**GMPPB (Mannose-1-phosphate guanylyltransferase catalytic subunit beta), Homo sapiens (entries 1 to 277 of 832)**

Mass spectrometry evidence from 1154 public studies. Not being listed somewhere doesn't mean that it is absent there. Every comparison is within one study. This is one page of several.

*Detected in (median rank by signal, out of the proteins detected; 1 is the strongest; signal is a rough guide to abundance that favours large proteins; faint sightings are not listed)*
articular chondrocytes	rank 480 of 7200 (1 study)
exocrine pancreas	rank 500 of 5800 (2 studies, 320 to 680)
blood	rank 420 of 3400 (1 study)
jejunal enteroids	rank 710 of 6700 (1 study)
prostate cancer organoids	rank 810 of 7100 (1 study)
jejunal mucosa	rank 790 of 6400 (1 study)
placenta barrier model	rank 840 of 7000 (1 study)
pancreatic islets	rank 700 of 4700 (3 studies, 520 to 990)
pancreas	rank 630 of 3600 (6 studies, 430 to 920)
pancreatic stellate cells	rank 710 of 4200 (1 study)
choroid plexus organoids	rank 870 of 6300 (1 study)
SCC13 cells	rank 720 of 4400 (1 study)
intestinal organoid monolayers (Homo sapiens with microbial community)	rank 920 of 6300 (1 study)
bone marrow plasma cells	rank 820 of 4900 (2 studies, 650 to 1000)
CD8+ T cells	rank 590 of 2500 (2 studies, 540 to 630)
organotypic epidermis	rank 960 of 6700 (1 study)
LPS141 cells	rank 960 of 6600 (1 study)
tear fluid	rank 580 of 2400 (7 studies, 200 to 910)
LX-2 cells	rank 1000 of 7300 (2 studies, 950 to 1100)
T cells	rank 780 of 4000 (5 studies, 430 to 1700)
prostate	rank 620 of 2500 (3 studies, 380 to 900)
KM12C cells	rank 1000 of 6800 (1 study)
cartilage chondrocytes	rank 700 of 3100 (1 study)
B cells	rank 680 of 2900 (3 studies, 610 to 4100)
jejunal enterocytes	rank 1000 of 6200 (1 study)
prostate tumor orthograft (Homo sapiens with Mus musculus)	rank 700 of 3000 (1 study)
colon goblet cells	rank 1100 of 6800 (1 study)
rectal cancer	rank 830 of 4000 (1 study)
cholangiocytes	rank 1100 of 7500 (1 study)
low-density neutrophils	rank 760 of 3200 (1 study)
LS180 cells	rank 1400 of 11000 (1 study)
Merkel cell carcinoma xenograft tumor (Homo sapiens with Mus musculus)	rank 1400 of 11000 (1 study)
SK-MEL-2 cells	rank 1100 of 6600 (1 study)
primary hepatocytes	rank 960 of 4900 (3 studies, 800 to 990)
SaOS-2 cells	rank 1000 of 5400 (2 studies, 630 to 1400)
olfactory mucosa	rank 800 of 3300 (1 study)
brain microvascular endothelial cells	rank 970 of 4900 (5 studies, 830 to 1300)
semen	rank 600 of 1800 (1 study)
CD8+ CAR-T cells	rank 1100 of 6400 (1 study)
patient-derived tumoroids	rank 1200 of 6600 (1 study)
sperm	rank 910 of 4000 (7 studies, 410 to 1700)
osteoblasts	rank 1200 of 7100 (1 study)
synovial fibroblasts	rank 1100 of 6000 (1 study)
EGI-1 cells	rank 1100 of 5800 (1 study)
glioma stem cells	rank 1200 of 7000 (3 studies, 1200 to 3000)
skeletal muscle fibers	rank 620 of 1800 (2 studies, 510 to 740)
nasal epithelium ALI culture	rank 980 of 4300 (1 study)
hESC-derived organoids	rank 1300 of 7200 (1 study)
nasal epithelium ALI culture (Homo sapiens with Severe acute respiratory syndrome coronavirus 2)	rank 990 of 4300 (1 study)
BEAS-2B cells	rank 1100 of 5100 (2 studies, 900 to 1300)
1321N1 cells	rank 1600 of 11000 (1 study)
peripheral blood mononuclear cells	rank 1200 of 5900 (5 studies, 720 to 4000)
lung tumor	rank 1000 of 4700 (5 studies, 630 to 1200)
olfactory neuroepithelial cells	rank 830 of 2900 (1 study)
NCI-H660 cells	rank 1500 of 9500 (1 study)
seminal plasma	rank 430 of 780 (1 study)
colorectal adenoma	rank 1100 of 5200 (2 studies, 900 to 1300)
brainstem	rank 980 of 4000 (1 study)
hTERT RPE-1 cells	rank 1300 of 7100 (3 studies, 990 to 3100)
PC-3 cells	rank 1300 of 6400 (9 studies, middle half 1200 to 1400)
SW1463 cells	rank 1500 of 8600 (1 study)
ovarian tumor	rank 1400 of 7300 (3 studies, 1300 to 1700)
thoracic aorta	rank 1300 of 6800 (1 study)
gingival crevicular fluid (Homo sapiens with microbial community)	rank 800 of 2500 (1 study)
stratum corneum	rank 960 of 3500 (1 study)
KM12SM cells	rank 1300 of 6700 (1 study)
transplanted colon organoids	rank 1100 of 4700 (1 study)
aortic valve	rank 1000 of 3800 (1 study)
VCaP cells	rank 1300 of 6300 (2 studies, 880 to 1700)
neuroepithelial stem cells	rank 950 of 3200 (1 study)
endometrial organoids	rank 550 of 1100 (1 study)
glomeruli	rank 990 of 3400 (2 studies, 520 to 1500)
HLE-B3 cells	rank 1200 of 4600 (1 study)
HCCLM3 cells	rank 1300 of 5800 (1 study)
MFM223 and MDA-MB-231 cells	rank 1400 of 6900 (1 study)
olfactory bulb	rank 990 of 3300 (1 study)
carotid atherosclerotic plaque	rank 1100 of 4400 (1 study)
HUVEC	rank 1400 of 6300 (6 studies, 1000 to 2000)
U-87 MG cells	rank 1500 of 7400 (3 studies, 1300 to 1700)
LNCaP cells	rank 1200 of 5000 (8 studies, middle half 820 to 1400)
tear fluid and conjunctival cells	rank 570 of 1100 (1 study)
liver metastasis	rank 1400 of 7000 (1 study)
differentiated neurons	rank 980 of 3200 (1 study)
kidney tubules	rank 1200 of 5000 (1 study)
pelvis bone marrow	rank 1300 of 5500 (1 study)
MM.1S cells	rank 1300 of 5600 (8 studies, middle half 850 to 2200)
SK-MEL-147 cells	rank 1600 of 8000 (1 study)
HBEC3-KT cells	rank 1200 of 4600 (1 study)
lymphoma cell lines	rank 1700 of 9100 (1 study)
lentoid bodies	rank 1600 of 8700 (1 study)
upper respiratory tract swabs (Homo sapiens with Severe acute respiratory syndrome coronavirus 2)	rank 610 of 1200 (1 study)
OECM-1 cells	rank 1400 of 6700 (1 study)
dermal fibroblasts	rank 1300 of 5700 (9 studies, middle half 1100 to 1600)
LS1034 cells	rank 1600 of 7900 (1 study)
ocular surface	rank 710 of 1600 (1 study)
monocyte-derived mature dendritic cells	rank 1100 of 3900 (1 study)
intestine	rank 900 of 2600 (1 study)
UPMM2 cells	rank 980 of 3000 (1 study)
BLM cells	rank 1600 of 7700 (1 study)
differentiated neural progenitor cells	rank 1400 of 5900 (1 study)
CD4+ CAR-T cells	rank 1300 of 5100 (1 study)
neutrophils	rank 990 of 3100 (4 studies, 940 to 1600)
honeycomb cyst airway	rank 1100 of 3500 (1 study)
endothelial colony forming cells	rank 1600 of 8300 (1 study)
colon organoids	rank 1300 of 5400 (2 studies, 1200 to 1500)
microglia	rank 1500 of 7200 (1 study)
skin fibroblasts	rank 1200 of 4300 (8 studies, middle half 990 to 1600)
colon mucosa	rank 1100 of 3700 (4 studies, 920 to 1300)
mature monocyte-derived dendritic cells (Homo sapiens with human herpesvirus 2)	rank 1100 of 3800 (1 study)
memory T cells	rank 1400 of 5500 (1 study)
melanoma	rank 1600 of 7300 (3 studies, 1100 to 2400)
H441 cells	rank 1600 of 7700 (2 studies, 1300 to 1900)
enteroids	rank 1500 of 6300 (1 study)
tumor	rank 1500 of 6200 (1 study)
iPSC-derived midbrain dopaminergic neurons	rank 1500 of 6800 (2 studies, 1100 to 2000)
cancer-associated fibroblasts	rank 1500 of 6700 (2 studies, 1500 to 1600)
MCF7-TR cells	rank 1000 of 3100 (1 study)
MNT-1 cells	rank 1400 of 5800 (2 studies)
IMR-90 cells	rank 1600 of 7500 (1 study)
intestinal epithelial cell monolayers	rank 1400 of 5500 (1 study)
skin organoid epidermis	rank 1600 of 7100 (1 study)
iPSC-derived microglia	rank 1500 of 6500 (3 studies, 900 to 3800)
red blood cells	rank 520 of 760 (1 study)
OPM-2 cells	rank 1700 of 8100 (1 study)
lung adenocarcinoma cells	rank 1400 of 5600 (3 studies, 730 to 1600)
colon	rank 1300 of 4300 (9 studies, middle half 920 to 1400)
monocyte-derived mature dendritic cells (Homo sapiens with Human alphaherpesvirus 2)	rank 1200 of 3900 (1 study)
liver	rank 1300 of 4700 (20 studies, middle half 1100 to 1500)
mature monocyte-derived dendritic cells	rank 1200 of 3800 (1 study)
N/TERT keratinocytes	rank 1300 of 4700 (1 study)
UPMM3 cells	rank 1100 of 3200 (1 study)
SK-MEL-28 cells	rank 1600 of 7000 (2 studies, 1100 to 2200)
coronary artery endothelial cells	rank 1300 of 4700 (3 studies, 1200 to 1700)
kidney endothelial cells	rank 1800 of 8500 (1 study)
JeKo-1 cells	rank 1500 of 5500 (1 study)
intermediate monocytes	rank 1300 of 4100 (1 study)
testis	rank 1500 of 5700 (1 study)
blood neutrophils	rank 1200 of 3900 (8 studies, middle half 1100 to 1300)
iPSC-derived dopaminergic neurons	rank 1800 of 8800 (1 study)
lung endothelial cells	rank 1800 of 8500 (1 study)
bronchoalveolar lavage fluid	rank 1100 of 3200 (2 studies)
NCI-H1975 cells	rank 1500 of 5500 (2 studies, 1400 to 1500)
liver endothelial cells	rank 1800 of 8400 (1 study)
AC16 cells	rank 1600 of 6500 (2 studies, 1500 to 1700)
bile	rank 900 of 2000 (2 studies, 640 to 1200)
pelvis	rank 1500 of 5400 (1 study)
HFF-1 cells	rank 1400 of 4700 (4 studies, 1200 to 1700)
brain endothelial cells	rank 1800 of 8500 (1 study)
hepatocytes	rank 1200 of 3500 (7 studies, 940 to 1800)
small intestine epithelium	rank 600 of 890 (1 study)
tonsil	rank 1200 of 3600 (2 studies, 1100 to 1300)
bone marrow mesenchymal stem cells	rank 1300 of 4000 (3 studies, 1000 to 1400)
breast	rank 1600 of 6600 (2 studies, 1600 to 1700)
MO3.13 cells	rank 1100 of 3200 (1 study)
adipocytes	rank 1200 of 3700 (2 studies, 1200 to 1300)
pancreatic tumor	rank 1400 of 5100 (4 studies, 910 to 1800)
blood outgrowth endothelial cells	rank 1900 of 8300 (1 study)
astrocytes	rank 1300 of 4000 (3 studies, 1200 to 3500)
nasal secretions	rank 760 of 1400 (1 study)
bronchial epithelial cells	rank 1400 of 4600 (2 studies, 1200 to 1600)
cardiac endothelial cells	rank 1900 of 8400 (1 study)
pancreatic neuroendocrine neoplasm	rank 1700 of 7000 (1 study)
glioblastoma cells	rank 1700 of 6800 (4 studies, 1500 to 2600)
fibroblastic foci	rank 1100 of 2700 (1 study)
bronchial epithelial cells (Homo sapiens with Severe acute respiratory syndrome-related coronavirus)	rank 1500 of 5400 (1 study)
head and neck squamous cell carcinoma tumor	rank 2000 of 9200 (1 study)
chronic lymphocytic leukemia cells	rank 1300 of 3800 (3 studies, 1100 to 1500)
HUVEC-CS cells	rank 1600 of 5900 (1 study)
endothelial cells	rank 1400 of 4300 (1 study)
A2780 cells	rank 1800 of 7300 (3 studies, 1600 to 1800)
naive T cells	rank 1500 of 5400 (1 study)
bronchial epithelial cells (Homo sapiens with Severe acute respiratory syndrome coronavirus 2)	rank 1500 of 5400 (1 study)
BT40 cells	rank 1400 of 4600 (1 study)
pancreatic tumor epithelium	rank 1200 of 3200 (1 study)
podocytes	rank 1100 of 2700 (2 studies, 1000 to 1200)
monocyte-derived mature dendritic cells (Homo sapiens with Human alphaherpesvirus 1)	rank 1300 of 3900 (1 study)
coronary artery smooth muscle cells	rank 1300 of 3600 (2 studies, 1200 to 1300)
BT-474 cells	rank 1600 of 5800 (4 studies, 1100 to 1800)
internal thoracic artery endothelial cells	rank 1200 of 3000 (1 study)
pancreatic tumor stroma	rank 920 of 1900 (1 study)
aortic smooth muscle cells	rank 1500 of 5300 (1 study)
breast tumor	rank 1400 of 4100 (7 studies, 960 to 2600)
KURAMOCHI cells	rank 1500 of 5100 (1 study)
adrenal gland	rank 1700 of 6300 (3 studies, 1400 to 1900)
esophagus	rank 1600 of 5800 (3 studies, 1500 to 2200)
iPSC-derived macrophages	rank 1400 of 4500 (4 studies, 920 to 1900)
iPSC-derived retinal pigment epithelium	rank 1800 of 7600 (1 study)
alveolar type 2 epithelial cells	rank 1100 of 2600 (1 study)
kidney	rank 1400 of 4200 (4 studies, 730 to 2200)
DU145 cells	rank 1700 of 6200 (2 studies, 1500 to 1900)
cultured cancer cells	rank 2000 of 8300 (1 study)
SK-N-BE(2) cells	rank 1900 of 7600 (1 study)
BJ-5ta cells	rank 1700 of 6400 (1 study)
ileum	rank 1300 of 3500 (1 study)
CD4+CCR6+ T cells	rank 1500 of 5000 (1 study)
colorectal tumor	rank 1400 of 4000 (5 studies, 1200 to 1500)
neural stem cells	rank 2000 of 8400 (2 studies, 1900 to 2000)
monocyte-derived macrophages	rank 1500 of 5000 (8 studies, middle half 1300 to 1900)
trophectoderm-like cells	rank 2000 of 8600 (1 study)
pancreatic duct-like organoids	rank 1500 of 5200 (2 studies, 1500 to 1600)
pancreatic stroma	rank 1600 of 5300 (1 study)
bone marrow mesenchymal stromal cells	rank 1500 of 4800 (2 studies, 1300 to 1700)
skin tumor	rank 1700 of 6500 (1 study)
CaOV3 cells	rank 1500 of 5000 (1 study)
Calu-3 cells (Homo sapiens with Severe acute respiratory syndrome coronavirus 2)	rank 1900 of 7400 (4 studies, 1600 to 3000)
MUTZ-3 cells	rank 1400 of 4200 (1 study)
22Rv1 cells	rank 1600 of 5200 (7 studies, 640 to 3200)
lung	rank 1300 of 3400 (9 studies, middle half 1200 to 1400)
thyroid gland	rank 1400 of 4100 (2 studies, 1200 to 1600)
meibomian gland carcinoma cells	rank 1300 of 3800 (1 study)
OV81.2 cells	rank 1900 of 7200 (1 study)
T-ALL cells	rank 1900 of 7500 (1 study)
LS174T cells	rank 1500 of 4700 (2 studies, 1400 to 1700)
urothelial tumor cells	rank 1300 of 3700 (1 study)
skin	rank 1300 of 3600 (8 studies, middle half 1000 to 2200)
seminal vesicle	rank 940 of 1800 (1 study)
mesenchymal stem cells	rank 1800 of 6300 (3 studies, 1300 to 2600)
placenta	rank 880 of 1600 (1 study)
A549-hACE2 cells	rank 1800 of 6700 (1 study)
keratinocytes	rank 1400 of 4000 (5 studies, 630 to 2100)
iPSC-derived endothelial cells	rank 1800 of 6700 (1 study)
ovarian carcinoma	rank 1500 of 4400 (1 study)
A549-hACE2 cells (Homo sapiens with Severe acute respiratory syndrome coronavirus 2)	rank 1800 of 6700 (1 study)
NCI-H2030 cells	rank 1700 of 5600 (2 studies, 1200 to 2100)
Huh1 cells	rank 1700 of 5900 (2 studies, 1000 to 2400)
maternal-fetal contact region	rank 780 of 1200 (1 study)
3D bone model	rank 1300 of 3300 (1 study)
HCT-15 cells	rank 1600 of 5400 (1 study)
SNU-387 cells	rank 1800 of 6300 (2 studies, 1700 to 1900)
blood platelets	rank 1100 of 2600 (4 studies, 760 to 1400)
glioblastoma stem cells	rank 1300 of 3400 (1 study)
CD8+ T cell clones	rank 1200 of 2800 (1 study)
triple-negative breast cancer cells	rank 1100 of 2300 (1 study)
double-positive cells	rank 1700 of 5800 (1 study)
NIH:OVCAR-3 cells	rank 1600 of 4900 (1 study)
platelets	rank 1300 of 3500 (5 studies, 850 to 2200)
neurons	rank 1700 of 5800 (1 study)
prostate cancer cells	rank 2100 of 8400 (2 studies, 970 to 3200)
LN-229 cells	rank 1200 of 2900 (1 study)
liver sinusoidal endothelial cells	rank 1900 of 6800 (1 study)
QBI-293 cells	rank 1900 of 7000 (1 study)
telencephalic organoids	rank 1800 of 5900 (1 study)
vertebra bone marrow	rank 1700 of 5400 (1 study)
mature monocyte-derived dendritic cells (Homo sapiens with human herpesvirus 1)	rank 1400 of 3800 (1 study)
MV4-11 cells	rank 1800 of 6300 (6 studies, 1100 to 2400)
trophectoderm stem cells	rank 1300 of 3000 (1 study)
IGROV1 cells	rank 1600 of 5200 (1 study)
HEK293T cells (Homo sapiens with Severe acute respiratory syndrome coronavirus 2)	rank 1700 of 5200 (1 study)
dental pulp stem cells	rank 1500 of 4400 (1 study)
activated CD4+ T cells	rank 1300 of 3400 (1 study)
BT-549 cells	rank 1800 of 5900 (4 studies, 1200 to 3200)
Patu-T cells	rank 1200 of 2800 (1 study)
EA.hy926 cells	rank 2000 of 7900 (2 studies, 1900 to 2200)
NB1 cells	rank 2100 of 8300 (2 studies, 1900 to 2300)
skeletal muscle myotubes	rank 1400 of 3400 (2 studies, 1200 to 1500)
vertebra	rank 1800 of 5700 (1 study)
SD-1 cells	rank 1800 of 5700 (1 study)
cardiac microtissue	rank 1300 of 3300 (1 study)
exocrine pancreas parenchyma	rank 1200 of 2500 (1 study)
2-cell embryo	rank 1800 of 6100 (1 study)
LNCaP AI cells	rank 1900 of 6700 (1 study)
myocardium	rank 1800 of 6000 (1 study)
iPSC-derived astrocytes (Homo sapiens with JC polyomavirus)	rank 2000 of 7600 (1 study)
H1299 cells	rank 2000 of 7300 (3 studies, 1900 to 2800)
lung airway cells	rank 900 of 1500 (1 study)
U251 cells	rank 1700 of 5400 (3 studies, 1600 to 1800)
skull bone marrow	rank 1500 of 4300 (1 study)
OMM2.5 cells	rank 1400 of 3400 (1 study)
medulloblastoma	rank 2100 of 7700 (2 studies, 1900 to 2200)
THP-1 cells (Homo sapiens with Semliki Forest virus)	rank 1700 of 4900 (1 study)
PL-21 cells	rank 1800 of 5700 (1 study)
oral squamous cell carcinoma	rank 1600 of 4600 (1 study)
Ishikawa cells	rank 1700 of 5400 (2 studies, 1500 to 2000)
OVCAR-8 cells	rank 1800 of 6000 (3 studies, 1300 to 3200)
RPMI-8226 cells	rank 1700 of 4900 (3 studies, 1000 to 2000)
endometrium	rank 1500 of 4000 (1 study)
limbal epithelial stem cells	rank 1500 of 4100 (1 study)